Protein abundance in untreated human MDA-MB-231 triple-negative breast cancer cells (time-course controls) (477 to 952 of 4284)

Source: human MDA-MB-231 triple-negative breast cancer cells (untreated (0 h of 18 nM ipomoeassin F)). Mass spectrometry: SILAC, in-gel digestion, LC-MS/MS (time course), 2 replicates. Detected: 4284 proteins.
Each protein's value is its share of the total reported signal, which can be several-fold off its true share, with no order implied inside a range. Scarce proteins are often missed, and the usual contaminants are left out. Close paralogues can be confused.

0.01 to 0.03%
• ABCE1
• ABCF1
• ACADM
• ACADVL
• ACAT2
• ACO2
• ACOT7
• ACSL4
• ACTL6A
• ACTR1A
• ADH5
• ADK
• ADSL
• ADSS2
• AGR2
• AIFM1
• AIMP1
• AIP
• AK1
• AK2
• AKR1A1
• AKR1C3
• AKR7A2
• ALDH2
• ALYREF
• ANP32A
• ANP32E
• ANXA11
• ANXA4
• ANXA7
• AP1M1
• AP2A1
• APEX1
• API5
• APMAP
• APRT
• ARF6
• ARHGAP1
• ARPC1B
• ARPC5
• ATAD3A
• ATL3
• ATP1B1
• ATP5F1C
• ATP5MG
• ATP5PO
• ATP6V1A
• BANF1
• BLVRA
• BPNT1
• BSG
• BUB3
• BZW1
• BZW2
• CAND1
• CAPN1
• CAPRIN1
• CARS1
• CAST
• CAT
• CAV1
• CD55
• CDC42
• CDV3
• CFL2
• CHMP4B
• CKB
• CLTA
• CLTB
• CMPK1
• COLGALT1
• COPB2
• COPE
• COPG1
• CORO1B
• COX4I1
• COX5A
• COX5B
• COX6C
• CPNE1
• CPNE3
• CTPS1
• CTTN
• CYB5A
• CYRIB
• DBN1
• DCTN2
• DDAH1
• DDOST
• DDT/DDTL
• DDX1
• DDX17
• DDX6
• DLAT
• DLD
• DLST
• DNAJA1
• DNAJB1
• DNM2
• DNMT1
• DPP3
• DRG1
• DTYMK
• DYNC1I2
• DYNC1LI1
• DYNLRB1/DYNLRB2
• ECH1
• ECHS1
• EDF1
• EFTUD2
• EGFR
• EHD2
• EHD4
• EIF1
• EIF2S2
• EIF3G
• EIF3H
• EIF3J
• EIF3M
• EIF4B
• EIF4E
• EIF4G2
• EIF5
• EIF5B
• ELOB
• ELOC
• EMD
• EPHA2
• ERO1A
• ERP44
• ESYT1
• ETFA
• ETFB
• EWSR1
• FABP5
• FARSB
• FAU
• FBL
• FKBP3
• FUBP1
• FXR1
• GBE1
• GCN1
• GDI1
• GET3
• GIPC1
• GLOD4
• GLRX3
• GMFB
• GMPS
• GNG12
• GRPEL1
• GSPT1/GSPT2
• GSS
• GSTP1
• H1-0
• HADH
• HADHB
• HDGF
• HDLBP
• HK2
• HLA-C
• HM13
• HMGB2
• HMGB3
• HNRNPA0
• HNRNPAB
• HNRNPDL
• HNRNPH2
• HNRNPH3
• HNRNPUL1
• HNRNPUL2
• HP1BP3
• HPCAL1
• HPRT1
• HSD17B12
• HUWE1
• IARS1
• IDH3A
• IKBIP
• IMMT
• IPO7
• ITGA2
• ITGA3
• KARS1
• KATNAL2
• KHDRBS1
• KLC1
• KLC2
• KMT2A
• KTN1
• LARS1
• LMAN1
• LMAN2
• LMNB2
• LRRC47
• MAGOH
• MANF
• MAP1B
• MAP2K2
• MAPK1
• MAPK14
• MARS1
• MAT2B
• MBOAT7
• MCM3
• MT-CO2
• MTA2
• MTCH2
• MTPN
• MVP
• MYDGF
• MYH14
• MYO1C
• NAA15
• NANS
• NAPA
• NARS1
• NASP
• NCEH1
• NHERF1
• NIBAN2
• NME1
• NNT
• NOP58
• NPC2
• NPEPPS
• NSF
• NSFL1C
• NUDT21
• NUTF2
• OAT
• OGDH
• OTUB1
• PABPC4
• PAFAH1B2
• PAFAH1B3
• PARP1
• PATJ
• PBDC1
• PC
• PCMT1
• PDAP1
• PDCD5
• PDHB
• PDLIM7
• PEPD
• PFDN1
• PFDN2
• PFDN5
• PFDN6
• PGRMC1
• PGRMC2
• PITPNB
• PPIL1
• PPM1G
• PPP1CB
• PPP2CB
• PPP3CA
• PRDX4
• PRKAR1A
• PRKAR2A
• PRMT5
• PRPF8
• PRPS1
• PSAP
• PSAT1
• PSMA2
• PSMB2
• PSMB3
• PSMB4
• PSMB5
• PSMB6
• PSMC4
• PSMC6
• PSMD1
• PSMD12
• PSMD14
• PSMD4
• PSMD5
• PSMD6
• PSMD7
• PSMD8
• PSME3
• PSPC1
• PTGES3
• PTPN1
• PTPN11
• PUF60
• PYCR2
• PYGL
• RAB10
• RAB14
• RAB18
• RAB1B
• RAB2A
• RAB5C
• RAB7A
• RAC2
• RAD23A
• RAD23B
• RANBP1
• RANGAP1
• RAP1B/RAP1BL
• RBBP4
• RBM14
• RBM3
• RBM39
• RCC1
• RCN1
• RDH11
• RDX
• REEP5
• REXO2
• RFC4
• RHOG
• RNPEP
• RPA1
• RPL18A
• RPL36AL/RPL36A
• RPL39P5/RPL39
• RPLP1
• RPRD1B
• RPS15
• RPS23
• RPS24
• RPS26/RPS26P11
• RPS29
• RRM2
• RSL1D1
• RTCB
• S100A16
• SAR1A
• SARNP
• SBDS
• SCRN1
• SDHA
• SEC22B
• SEC23A
• SEC61B
• SEPTIN11
• SEPTIN7
• SF1
• SF3A1
• SF3A3
• SF3B2
• SFXN1
• SFXN3
• SH3BGRL
• SLC25A11
• SLC25A24
• SLC2A1
• SLC3A2
• SLIRP
• SLK
• SMC1A
• SNRNP200
• SNRNP70
• SNRPB/SNRPN
• SNRPD1
• SNU13
• SNX3
• SOD1
• SORD
• SQOR
• SQSTM1
• SRI
• SRM
• SRP14
• SRP72
• SRP9
• SRPRB
• SRSF2
• SRSF6
• SRSF7
• SRSF9
• SSB
• SSBP1
• SSR1
• SSR4
• SSRP1
• ST13/ST13P5/ST13P4
• STAU1
• STOML2
• SUB1
• SUCLG2
• SUGT1
• SUPT16H
• SYNE1
• TBCB
• TECR
• TES
• TFAM
• TFG
• THRAP3
• TIMM44
• TMED10
• TMED9
• TMEM109
• TMOD3
• TMX1
• TOMM70
• TOP1
• TOP2A
• TRAP1
• TUBB3
• TUBB6
• TUBB8
• TWF2
• TXLNA
• TXNDC17
• TXNL1
• U2AF1/U2AF1L4
• U2AF2
• UAP1
• UBE2I
• UBE2K
• UBE2L3/UBE2L5
• UBE2M
• UCHL3
• UGDH
• UGP2
• UPF1
• UQCRC1
• UQCRC2
• USO1
• USP14
• VAMP2
• VAMP8
• VASP
• VDAC3
• VPS26A
• VPS35
• WARS1
• YWHAG
• YWHAH
• ZYX

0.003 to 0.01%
• ABCF2
• APEH
• ATP6V1C1
• CAVIN3
• CCAR2
• CCDC124
• CNN2
• COPS4
• CTNNA1
• CTSZ
• DAD1
• DCTN3
• DECR1
• DENR
• FKBP8
• HSD17B4
• HSP90AB2P
• JPT2
• LIMA1
• MT2A/MT1G/MT1M
• NUDT4B/NUDT11/NUDT10
• PDHA1
• PEA15
• PIN1
• PSMB7
• RALA
• RAP1GDS1
• RCC2
• S100A13
• SDAD1
• SEC31A
• SERPINB9
• SF3B1
• SMC4
• SNRPE
• TBC1D2
• TIMM13
• TNPO1
• USP5